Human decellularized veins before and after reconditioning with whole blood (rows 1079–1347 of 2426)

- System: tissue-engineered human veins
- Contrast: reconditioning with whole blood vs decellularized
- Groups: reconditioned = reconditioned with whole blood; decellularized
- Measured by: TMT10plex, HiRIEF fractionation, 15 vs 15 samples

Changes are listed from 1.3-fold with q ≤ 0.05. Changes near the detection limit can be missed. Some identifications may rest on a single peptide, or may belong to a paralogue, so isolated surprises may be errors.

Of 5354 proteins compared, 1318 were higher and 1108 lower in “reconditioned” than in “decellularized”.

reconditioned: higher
Dipeptidyl peptidase 4 (DPP4) [P27487]: 2.8x, 8/8 agree; Sarcoplasmic/endoplasmic reticulum calcium ATPase 3 (ATP2A3) [Q93084]: 2.8x, 15/15 agree; Stabilin-2 (STAB2) [Q8WWQ8]: 2.8x, 11/11 agree; Triokinase/FMN cyclase (TKFC) [Q3LXA3]: 2.7x, 15/15 agree; Glucose-6-phosphate isomerase (GPI) [P06744]: 2.7x, 15/15 agree; Prefoldin subunit 2 (PFDN2) [Q9UHV9]: 2.7x, 15/15 agree; Complement component C8 gamma chain (C8G) [P07360]: 2.7x, 15/15 agree; Cytochrome c oxidase subunit 7A2, mitochondrial (COX7A2) [P14406]: 2.7x, 15/15 agree; Phosphatidylinositol-glycan-specific phospholipase D (GPLD1) [P80108]: 2.7x, 15/15 agree; Microtubule-associated protein 1S (MAP1S) [Q66K74]: 2.7x, 15/15 agree; Lysosomal cobalamin transport escort protein LMBD1 (LMBRD1) [Q9NUN5]: 2.7x, 12/12 agree; Histone H2A type 2-C (H2AC20) [Q16777]: 2.7x, 11/11 agree; Sodium/hydrogen exchanger 6 (SLC9A6) [Q92581]: 2.7x, 15/15 agree; Myeloperoxidase (MPO) [P05164]: 2.7x, 15/15 agree; Cytochrome b-c1 complex subunit 7 (UQCRB) [P14927]: 2.7x, 14/15 agree; Rho-associated protein kinase 2 (ROCK2) [O75116]: 2.7x, 8/8 agree; N-acetylmuramoyl-L-alanine amidase (PGLYRP2) [Q96PD5]: 2.7x, 15/15 agree; Glutathione reductase, mitochondrial (GSR) [P00390]: 2.7x, 15/15 agree; Serine/threonine-protein phosphatase CPPED1 (CPPED1) [Q9BRF8]: 2.7x, 10/11 agree; Sodium/hydrogen exchanger 9 (SLC9A9) [Q8IVB4]: 2.7x, 15/15 agree; B-cell receptor-associated protein 29 (BCAP29) [Q9UHQ4]: 2.7x, 11/11 agree.
Succinate--CoA ligase [ADP/GDP-forming] subunit alpha, mitochondrial (SUCLG1) [P53597]: 2.7x, 11/11 agree; Protein kinase C delta type (PRKCD) [Q05655]: 2.7x, 15/15 agree; Platelet-activating factor acetylhydrolase IB subunit alpha1 (PAFAH1B3) [Q15102]: 2.7x, 15/15 agree; Nicotinamide/nicotinic acid mononucleotide adenylyltransferase 3 (NMNAT3) [Q96T66]: 2.6x, 11/11 agree; BH3-interacting domain death agonist (BID) [P55957]: 2.6x, 15/15 agree; NADH dehydrogenase [ubiquinone] iron-sulfur protein 4, mitochondrial (NDUFS4) [O43181]: 2.6x, 12/15 agree; Out at first protein homolog (OAF) [Q86UD1]: 2.6x, 15/15 agree; Stress-induced-phosphoprotein 1 (STIP1) [P31948]: 2.6x, 15/15 agree; Glutathione peroxidase 3 (GPX3) [P22352]: 2.6x, 15/15 agree; Malignant T-cell-amplified sequence 1 (MCTS1) [Q9ULC4]: 2.6x, 15/15 agree; Ubiquitin-like protein 4A (UBL4A) [P11441]: 2.6x, 10/11 agree; High mobility group protein B2 (HMGB2) [P26583]: 2.6x, 11/11 agree; Thiosulfate sulfurtransferase (TST) [Q16762]: 2.6x, 15/15 agree; Cysteine-rich secretory protein 3 (CRISP3) [P54108]: 2.6x, 15/15 agree; SH2 domain-containing protein 3C (SH2D3C) [Q8N5H7]: 2.6x, 11/11 agree; Neutrophil cytosol factor 1 (NCF1) [P14598]: 2.6x, 15/15 agree; Calcium uptake protein 2, mitochondrial (MICU2) [Q8IYU8]: 2.6x, 7/8 agree; Drebrin-like protein (DBNL) [Q9UJU6]: 2.6x, 15/15 agree; Glia maturation factor beta (GMFB) [P60983]: 2.6x, 11/11 agree; F-actin-capping protein subunit alpha-1 (CAPZA1) [P52907]: 2.6x, 15/15 agree; HLA class I histocompatibility antigen, alpha chain E (HLA-E) [P13747]: 2.6x, 15/15 agree.
Histone-lysine N-methyltransferase 2D (KMT2D) [O14686]: 2.6x, 12/15 agree; Neutrophil defensin 1 (DEFA1) [P59665]: 2.6x, 15/15 agree; Selenide, water dikinase 2 (SEPHS2) [Q99611]: 2.6x, 12/12 agree; Tubulin alpha-4A chain (TUBA4A) [P68366]: 2.6x, 15/15 agree; Glutaredoxin-1 (GLRX) [P35754]: 2.6x, 15/15 agree; High mobility group protein B1 (HMGB1) [P09429]: 2.6x, 15/15 agree; Zinc finger protein 131 (ZNF131) [P52739]: 2.6x, 12/12 agree; ATP synthase F(0) complex subunit e, mitochondrial (ATP5ME) [P56385]: 2.6x, 15/15 agree; Apolipoprotein M (APOM) [O95445]: 2.6x, 15/15 agree; Cathepsin G (CTSG) [P08311]: 2.5x, 15/15 agree; Aminopeptidase N (ANPEP) [P15144]: 2.5x, 15/15 agree; Tubulin beta-8 chain (TUBB8) [Q3ZCM7]: 2.5x, 12/15 agree; Bis(5'-adenosyl)-triphosphatase ENPP4 (ENPP4) [Q9Y6X5]: 2.5x, 8/8 agree; Succinyl-CoA:3-ketoacid coenzyme A transferase 1, mitochondrial (OXCT1) [P55809]: 2.5x, 11/11 agree; Cyclin-dependent kinase 2 (CDK2) [P24941]: 2.5x, 15/15 agree; Intraflagellar transport protein 74 homolog (IFT74) [Q96LB3]: 2.5x, 8/8 agree; Peptidase inhibitor 16 (PI16) [Q6UXB8]: 2.5x, 15/15 agree; Gamma-glutamyl hydrolase (GGH) [Q92820]: 2.5x, 15/15 agree; Zyxin (ZYX) [Q15942]: 2.5x, 15/15 agree; Torsin-4A (TOR4A) [Q9NXH8]: 2.5x, 11/11 agree; Plastin-2 (LCP1) [P13796]: 2.5x, 15/15 agree.
tRNA (guanine(37)-N(1))-methyltransferase (TRMT5) [Q32P41]: 2.5x, 11/11 agree; Gamma-aminobutyric acid receptor-associated protein (GABARAP) [O95166]: 2.5x, 15/15 agree; Polymeric immunoglobulin receptor (PIGR) [P01833]: 2.5x, 15/15 agree; Ribose-phosphate pyrophosphokinase 1 (PRPS1) [P60891]: 2.5x, 15/15 agree; Protein-L-isoaspartate(D-aspartate) O-methyltransferase (PCMT1) [P22061]: 2.5x, 15/15 agree; Protocadherin gamma-A5 (PCDHGA5) [Q9Y5G8]: 2.5x, 15/15 agree; Ribosomal protein S6 kinase beta-2 (RPS6KB2) [Q9UBS0]: 2.5x, 11/11 agree; Periodic tryptophan protein 2 homolog (PWP2) [Q15269]: 2.5x, 8/8 agree; Transmembrane protein 40 (TMEM40) [Q8WWA1]: 2.5x, 15/15 agree; ER membrane protein complex subunit 6 (EMC6) [Q9BV81]: 2.5x, 8/8 agree; Platelet-activating factor acetylhydrolase IB subunit alpha2 (PAFAH1B2) [P68402]: 2.5x, 15/15 agree; Ubiquitin thioesterase OTU1 (YOD1) [Q5VVQ6]: 2.5x, 15/15 agree; Leukocyte cell-derived chemotaxin-2 (LECT2) [O14960]: 2.5x, 15/15 agree; RAS guanyl-releasing protein 2 (RASGRP2) [Q7LDG7]: 2.4x, 15/15 agree; Megakaryocyte and platelet inhibitory receptor G6b (MPIG6B) [O95866]: 2.4x, 15/15 agree; Mannose-P-dolichol utilization defect 1 protein (MPDU1) [O75352]: 2.4x, 11/11 agree; Profilin-1 (PFN1) [P07737]: 2.4x, 15/15 agree; Platelet glycoprotein V (GP5) [P40197]: 2.4x, 15/15 agree; Ubiquitin-like modifier-activating enzyme 7 (UBA7) [P41226]: 2.4x, 13/15 agree; Angiogenin (ANG) [P03950]: 2.4x, 15/15 agree; Protocadherin gamma-C5 (PCDHGC5) [Q9Y5F6]: 2.4x, 15/15 agree.
Metalloproteinase inhibitor 2 (TIMP2) [P16035]: 2.4x, 15/15 agree; Myelin protein zero-like protein 1 (MPZL1) [O95297]: 2.4x, 15/15 agree; Cation-dependent mannose-6-phosphate receptor (M6PR) [P20645]: 2.4x, 15/15 agree; Nicotinate phosphoribosyltransferase (NAPRT) [Q6XQN6]: 2.4x, 15/15 agree; Trifunctional enzyme subunit alpha, mitochondrial (HADHA) [P40939]: 2.4x, 15/15 agree; 3-oxoacyl-[acyl-carrier-protein] reductase (CBR4) [Q8N4T8]: 2.4x, 15/15 agree; Cadherin-3 (CDH3) [P22223]: 2.4x, 11/11 agree; Caveolae-associated protein 2 (CAVIN2) [O95810]: 2.4x, 15/15 agree; AP-2 complex subunit alpha-2 (AP2A2) [O94973]: 2.4x, 15/15 agree; Gamma-glutamylcyclotransferase (GGCT) [O75223]: 2.4x, 11/11 agree; Coactosin-like protein (COTL1) [Q14019]: 2.4x, 15/15 agree; SLAM family member 5 (CD84) [Q9UIB8]: 2.4x, 15/15 agree; Small integral membrane protein 1 (SMIM1) [B2RUZ4]: 2.4x, 11/11 agree; Calcineurin B homologous protein 3 (TESC) [Q96BS2]: 2.4x, 8/8 agree; Cadherin-1 (CDH1) [P12830]: 2.4x, 15/15 agree; Delta(3,5)-Delta(2,4)-dienoyl-CoA isomerase, mitochondrial (ECH1) [Q13011]: 2.4x, 14/15 agree; Acetyl-CoA acetyltransferase, cytosolic (ACAT2) [Q9BWD1]: 2.4x, 15/15 agree; Bifunctional coenzyme A synthase (COASY) [Q13057]: 2.4x, 11/11 agree; Tubulin-folding cofactor B (TBCB) [Q99426]: 2.4x, 8/8 agree; COP9 signalosome complex subunit 8 (COPS8) [Q99627]: 2.4x, 12/15 agree; Magnesium transporter NIPA2 (NIPA2) [Q8N8Q9]: 2.4x, 8/8 agree.
Peroxisome proliferator-activated receptor gamma (PPARG) [P37231]: 2.4x, 8/8 agree; Glycophorin-C (GYPC) [P04921]: 2.4x, 14/15 agree; Alpha-1,2-mannosyltransferase ALG9 (ALG9) [Q9H6U8]: 2.3x, 15/15 agree; Hepatocyte growth factor-like protein (MST1) [P26927]: 2.3x, 11/11 agree; ATP-binding cassette sub-family B member 6 (ABCB6) [Q9NP58]: 2.3x, 11/11 agree; Src-like-adapter 2 (SLA2) [Q9H6Q3]: 2.3x, 8/8 agree; Alpha-N-acetylglucosaminidase (NAGLU) [P54802]: 2.3x, 15/15 agree; U6 snRNA phosphodiesterase 1 (USB1) [Q9BQ65]: 2.3x, 11/11 agree; Leukotriene A-4 hydrolase (LTA4H) [P09960]: 2.3x, 15/15 agree; Complement C1q subcomponent subunit A (C1QA) [P02745]: 2.3x, 15/15 agree; Transitional endoplasmic reticulum ATPase (VCP) [P55072]: 2.3x, 15/15 agree; Leucine-rich repeat-containing protein 58 (LRRC58) [Q96CX6]: 2.3x, 8/8 agree; UBX domain-containing protein 1 (UBXN1) [Q04323]: 2.3x, 11/11 agree; BolA-like protein 2 (BOLA2) [Q9H3K6]: 2.3x, 15/15 agree; NADPH:adrenodoxin oxidoreductase, mitochondrial (FDXR) [P22570]: 2.3x, 11/11 agree; DNA-binding protein RFX2 (RFX2) [P48378]: 2.3x, 11/11 agree; Platelet-activating factor acetylhydrolase IB subunit beta (PAFAH1B1) [P43034]: 2.3x, 15/15 agree; Src kinase-associated phosphoprotein 2 (SKAP2) [O75563]: 2.3x, 15/15 agree; Na(+)/H(+) exchange regulatory cofactor NHE-RF1 (NHERF1) [O14745]: 2.3x, 11/11 agree; Coiled-coil domain-containing protein 126 (CCDC126) [Q96EE4]: 2.3x, 8/8 agree; Eukaryotic translation initiation factor 4E (EIF4E) [P06730]: 2.3x, 15/15 agree.
Methionine aminopeptidase 1 (METAP1) [P53582]: 2.3x, 8/8 agree; Caldesmon (CALD1) [Q05682]: 2.3x, 15/15 agree; Thymidylate kinase (DTYMK) [P23919]: 2.3x, 15/15 agree; Interleukin-1 beta (IL1B) [P01584]: 2.3x, 8/8 agree; Polypyrimidine tract-binding protein 1 (PTBP1) [P26599]: 2.3x, 11/11 agree; Deoxyguanosine kinase, mitochondrial (DGUOK) [Q16854]: 2.3x, 12/12 agree; N-acetylneuraminate-9-phosphate synthase (NANS) [Q9NR45]: 2.3x, 15/15 agree; Ras-related protein Rab-15 (RAB15) [P59190]: 2.2x, 11/11 agree; Transforming growth factor-beta-induced protein ig-h3 (TGFBI) [Q15582]: 2.2x, 15/15 agree.

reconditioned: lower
Immunoglobulin-binding protein 1 (IGBP1) [P78318]: 1.5x, 14/15 agree; Annexin A5 (ANXA5) [P08758]: 1.5x, 13/15 agree; Ras-related protein Rab-18 (RAB18) [Q9NP72]: 1.5x, 15/15 agree; Chloride intracellular channel protein 4 (CLIC4) [Q9Y696]: 1.5x, 12/15 agree; Mitogen-activated protein kinase kinase kinase 6 (MAP3K6) [O95382]: 1.5x, 8/8 agree; Ras-related protein Rab-8B (RAB8B) [Q92930]: 1.5x, 15/15 agree; Symplekin (SYMPK) [Q92797]: 1.5x, 15/15 agree; Malectin (MLEC) [Q14165]: 1.5x, 15/15 agree; Putative caspase recruitment domain-containing protein 17P (CARD17P) [Q5XLA6]: 1.5x, 10/11 agree; Dual specificity calcium/calmodulin-dependent 3',5'-cyclic nucleotide phosphodiesterase 1A (PDE1A) [P54750]: 1.5x, 11/11 agree; Ubiquitin carboxyl-terminal hydrolase 35 (USP35) [Q9P2H5]: 1.5x, 15/15 agree; Guanine nucleotide-binding protein G(i) subunit alpha-1 (GNAI1) [P63096]: 1.5x, 15/15 agree; P2X purinoceptor 4 (P2RX4) [Q99571]: 1.5x, 8/8 agree; OCIA domain-containing protein 1 (OCIAD1) [Q9NX40]: 1.5x, 11/11 agree; NFX1-type zinc finger-containing protein 1 (ZNFX1) [Q9P2E3]: 1.5x, 15/15 agree; Epidermal growth factor receptor substrate 15-like 1 (EPS15L1) [Q9UBC2]: 1.5x, 15/15 agree; Myotubularin-related protein 10 (MTMR10) [Q9NXD2]: 1.5x, 11/11 agree; Elongator complex protein 6 (ELP6) [Q0PNE2]: 1.5x, 8/8 agree; ATP-dependent RNA helicase DHX8 (DHX8) [Q14562]: 1.5x, 15/15 agree; Collagen alpha-1(XIV) chain (COL14A1) [Q05707]: 1.5x, 15/15 agree; FACT complex subunit SSRP1 (SSRP1) [Q08945]: 1.5x, 15/15 agree; Zinc finger protein 512 (ZNF512) [Q96ME7]: 1.5x, 15/15 agree; Mediator of RNA polymerase II transcription subunit 24 (MED24) [O75448]: 1.5x, 15/15 agree; WD repeat-containing protein 48 (WDR48) [Q8TAF3]: 1.5x, 15/15 agree; Glutathione peroxidase 7 (GPX7) [Q96SL4]: 1.5x, 15/15 agree; Kinesin-like protein KIF3A (KIF3A) [Q9Y496]: 1.5x, 15/15 agree; BAG family molecular chaperone regulator 2 (BAG2) [O95816]: 1.5x, 14/15 agree; Pericentriolar material 1 protein (PCM1) [Q15154]: 1.5x, 10/11 agree; D-glucuronyl C5-epimerase (GLCE) [O94923]: 1.5x, 15/15 agree.
Collagen alpha-3(V) chain (COL5A3) [P25940]: 1.5x, 9/11 agree; RNA-binding protein Nova-2 (NOVA2) [Q9UNW9]: 1.5x, 10/11 agree; E3 SUMO-protein ligase RanBP2 (RANBP2) [P49792]: 1.5x, 15/15 agree; Large ribosomal subunit protein uL24 (RPL26) [P61254]: 1.5x, 15/15 agree; Syndecan-2 (SDC2) [P34741]: 1.5x, 14/15 agree; Ankyrin repeat and KH domain-containing protein 1 (ANKHD1) [Q8IWZ3]: 1.5x, 15/15 agree; Transcription initiation factor TFIID subunit 13 (TAF13) [Q15543]: 1.5x, 12/12 agree; Calcium-binding protein 39-like (CAB39L) [Q9H9S4]: 1.5x, 14/15 agree; Serine/arginine-rich splicing factor 6 (SRSF6) [Q13247]: 1.5x, 14/15 agree; Exocyst complex component 3 (EXOC3) [O60645]: 1.5x, 15/15 agree; Phospholipid scramblase 3 (PLSCR3) [Q9NRY6]: 1.5x, 15/15 agree; Platelet-derived growth factor receptor-like protein (PDGFRL) [Q15198]: 1.5x, 13/15 agree; Synaptojanin-2-binding protein (SYNJ2BP) [P57105]: 1.5x, 15/15 agree; RNA-binding protein 12 (RBM12) [Q9NTZ6]: 1.5x, 14/15 agree; Ras-related protein Rab-35 (RAB35) [Q15286]: 1.5x, 14/15 agree; S-adenosylhomocysteine hydrolase-like protein 1 (AHCYL1) [O43865]: 1.5x, 15/15 agree; Protein DOP1B (DOP1B) [Q9Y3R5]: 1.5x, 15/15 agree; FHF complex subunit HOOK-interacting protein 1B (FHIP1B) [Q8N612]: 1.5x, 8/8 agree; Centromere/kinetochore protein zw10 homolog (ZW10) [O43264]: 1.5x, 14/15 agree; Ras-related protein Rab-12 (RAB12) [Q6IQ22]: 1.5x, 13/15 agree; Signal recognition particle subunit SRP72 (SRP72) [O76094]: 1.5x, 15/15 agree; PAX3- and PAX7-binding protein 1 (PAXBP1) [Q9Y5B6]: 1.5x, 12/15 agree; Charged multivesicular body protein 7 (CHMP7) [Q8WUX9]: 1.5x, 15/15 agree; Adenomatous polyposis coli protein (APC) [P25054]: 1.5x, 11/11 agree; Plexin-B1 (PLXNB1) [O43157]: 1.5x, 11/11 agree; Presenilin-associated rhomboid-like protein, mitochondrial (PARL) [Q9H300]: 1.5x, 14/15 agree; Neurogenic locus notch homolog protein 2 (NOTCH2) [Q04721]: 1.5x, 13/15 agree; Proliferating cell nuclear antigen (PCNA) [P12004]: 1.5x, 13/15 agree; NAD(+) hydrolase SARM1 (SARM1) [Q6SZW1]: 1.5x, 7/8 agree.
Protein phosphatase 1 regulatory subunit 12A (PPP1R12A) [O14974]: 1.5x, 15/15 agree; Protein TFG (TFG) [Q92734]: 1.5x, 15/15 agree; Chitinase domain-containing protein 1 (CHID1) [Q9BWS9]: 1.5x, 7/8 agree; Electron transfer flavoprotein-ubiquinone oxidoreductase, mitochondrial (ETFDH) [Q16134]: 1.5x, 11/15 agree; Coiled-coil domain-containing protein 80 (CCDC80) [Q76M96]: 1.5x, 14/15 agree; Alpha-aminoadipic semialdehyde dehydrogenase (ALDH7A1) [P49419]: 1.5x, 14/15 agree; 14-3-3 protein theta (YWHAQ) [P27348]: 1.5x, 15/15 agree; Tyrosine-protein kinase Fgr (FGR) [P09769]: 1.5x, 11/11 agree; Cytosol aminopeptidase (LAP3) [P28838]: 1.5x, 15/15 agree; Uronyl 2-sulfotransferase (UST) [Q9Y2C2]: 1.5x, 11/11 agree; Beta-1,4-galactosyltransferase 7 (B4GALT7) [Q9UBV7]: 1.5x, 10/11 agree; Diphthine--ammonia ligase (DPH6) [Q7L8W6]: 1.5x, 13/15 agree; Choline/ethanolamine kinase (CHKB) [Q9Y259]: 1.5x, 10/11 agree; Elongin-B (ELOB) [Q15370]: 1.5x, 15/15 agree; Cytochrome c oxidase subunit 5A, mitochondrial (COX5A) [P20674]: 1.5x, 14/15 agree; Vigilin (HDLBP) [Q00341]: 1.5x, 15/15 agree; Solute carrier family 25 member 3 (SLC25A3) [Q00325]: 1.5x, 15/15 agree; Myristoylated alanine-rich C-kinase substrate (MARCKS) [P29966]: 1.4x, 15/15 agree; Syndetin (VPS50) [Q96JG6]: 1.4x, 15/15 agree; tRNA (guanine-N(7)-)-methyltransferase (METTL1) [Q9UBP6]: 1.4x, 10/11 agree; Polypeptide N-acetylgalactosaminyltransferase 10 (GALNT10) [Q86SR1]: 1.4x, 12/12 agree; S-adenosylmethionine synthase isoform type-2 (MAT2A) [P31153]: 1.4x, 14/15 agree; F-box only protein 38 (FBXO38) [Q6PIJ6]: 1.4x, 11/11 agree; Lambda-crystallin homolog (CRYL1) [Q9Y2S2]: 1.4x, 13/15 agree; WD repeat and FYVE domain-containing protein 1 (WDFY1) [Q8IWB7]: 1.4x, 15/15 agree; Interferon-induced protein with tetratricopeptide repeats 5 (IFIT5) [Q13325]: 1.4x, 13/15 agree; Copine-8 (CPNE8) [Q86YQ8]: 1.4x, 14/15 agree; Proline-, glutamic acid- and leucine-rich protein 1 (PELP1) [Q8IZL8]: 1.4x, 15/15 agree; Phosphatidylinositol-binding clathrin assembly protein (PICALM) [Q13492]: 1.4x, 15/15 agree.
14-3-3 protein beta/alpha (YWHAB) [P31946]: 1.4x, 15/15 agree; ADP-ribosylation factor-binding protein GGA2 (GGA2) [Q9UJY4]: 1.4x, 10/12 agree; Signal recognition particle receptor subunit beta (SRPRB) [Q9Y5M8]: 1.4x, 15/15 agree; UMP-CMP kinase 2, mitochondrial (CMPK2) [Q5EBM0]: 1.4x, 12/15 agree; Receptor-interacting serine/threonine-protein kinase 1 (RIPK1) [Q13546]: 1.4x, 11/11 agree; Cilia- and flagella-associated protein 36 (CFAP36) [Q96G28]: 1.4x, 10/11 agree; cGMP-inhibited 3',5'-cyclic phosphodiesterase 3A (PDE3A) [Q14432]: 1.4x, 13/15 agree; E3 ubiquitin-protein ligase LRSAM1 (LRSAM1) [Q6UWE0]: 1.4x, 9/11 agree; Mediator of RNA polymerase II transcription subunit 11 (MED11) [Q9P086]: 1.4x, 15/15 agree; cAMP-dependent protein kinase type II-beta regulatory subunit (PRKAR2B) [P31323]: 1.4x, 14/15 agree; DNA-directed RNA polymerase I subunit RPA2 (POLR1B) [Q9H9Y6]: 1.4x, 15/15 agree; Exonuclease 3'-5' domain-containing protein 2 (EXD2) [Q9NVH0]: 1.4x, 15/15 agree; DCN1-like protein 3 (DCUN1D3) [Q8IWE4]: 1.4x, 15/15 agree; Dihydrolipoyllysine-residue acetyltransferase component of pyruvate dehydrogenase complex, mitochondrial (DLAT) [P10515]: 1.4x, 15/15 agree; DENN domain-containing protein 1A (DENND1A) [Q8TEH3]: 1.4x, 14/15 agree; Tetratricopeptide repeat protein 8 (TTC8) [Q8TAM2]: 1.4x, 8/11 agree; Ras-related GTP-binding protein A (RRAGA) [Q7L523]: 1.4x, 14/15 agree; Protein canopy homolog 4 (CNPY4) [Q8N129]: 1.4x, 9/11 agree; Cell cycle progression protein 1 (CCPG1) [Q9ULG6]: 1.4x, 15/15 agree; Large ribosomal subunit protein uL15m (MRPL15) [Q9P015]: 1.4x, 15/15 agree; Pyruvate dehydrogenase phosphatase regulatory subunit, mitochondrial (PDPR) [Q8NCN5]: 1.4x, 15/15 agree; Dolichyl-diphosphooligosaccharide--protein glycosyltransferase subunit STT3B (STT3B) [Q8TCJ2]: 1.4x, 15/15 agree; 1-aminocyclopropane-1-carboxylate synthase-like protein 1 (ACCS) [Q96QU6]: 1.4x, 13/15 agree; CTD small phosphatase-like protein 2 (CTDSPL2) [Q05D32]: 1.4x, 14/15 agree; Arf-GAP with GTPase, ANK repeat and PH domain-containing protein 3 (AGAP3) [Q96P47]: 1.4x, 15/15 agree; Large ribosomal subunit protein eL8 (RPL7A) [P62424]: 1.4x, 13/15 agree; G-protein-signaling modulator 1 (GPSM1) [Q86YR5]: 1.4x, 12/15 agree; Synaptic vesicle membrane protein VAT-1 homolog (VAT1) [Q99536]: 1.4x, 15/15 agree; AP-4 complex subunit sigma-1 (AP4S1) [Q9Y587]: 1.4x, 10/11 agree.
2-(3-amino-3-carboxypropyl)histidine synthase subunit 1 (DPH1) [Q9BZG8]: 1.4x, 15/15 agree; WD repeat-containing protein 3 (WDR3) [Q9UNX4]: 1.4x, 15/15 agree; Sushi repeat-containing protein SRPX (SRPX) [P78539]: 1.4x, 15/15 agree; Short/branched chain specific acyl-CoA dehydrogenase, mitochondrial (ACADSB) [P45954]: 1.4x, 12/15 agree; Putative prolyl-tRNA synthetase associated domain-containing protein 1 (PRORSD1P) [A6NEY8]: 1.4x, 10/12 agree; Pre-mRNA-processing factor 40 homolog B (PRPF40B) [Q6NWY9]: 1.4x, 8/8 agree; Reticulon-4 (RTN4) [Q9NQC3]: 1.4x, 15/15 agree; GATA zinc finger domain-containing protein 1 (GATAD1) [Q8WUU5]: 1.4x, 8/8 agree; Ras-related protein R-Ras (RRAS) [P10301]: 1.4x, 15/15 agree; Integrin alpha-V (ITGAV) [P06756]: 1.4x, 13/15 agree; Collagen alpha-6(VI) chain (COL6A6) [A6NMZ7]: 1.4x, 15/15 agree; Ras GTPase-activating protein 4 (RASA4) [O43374]: 1.4x, 15/15 agree; Histone H1.10 (H1-10) [Q92522]: 1.4x, 15/15 agree; Mitochondrial 2-oxodicarboxylate carrier (SLC25A21) [Q9BQT8]: 1.4x, 15/15 agree; Ubiquitin carboxyl-terminal hydrolase 28 (USP28) [Q96RU2]: 1.4x, 15/15 agree; TATA-box-binding protein (TBP) [P20226]: 1.4x, 15/15 agree; Ubiquitin conjugation factor E4 A (UBE4A) [Q14139]: 1.4x, 15/15 agree; Protein MTSS 2 (MTSS2) [Q765P7]: 1.4x, 15/15 agree.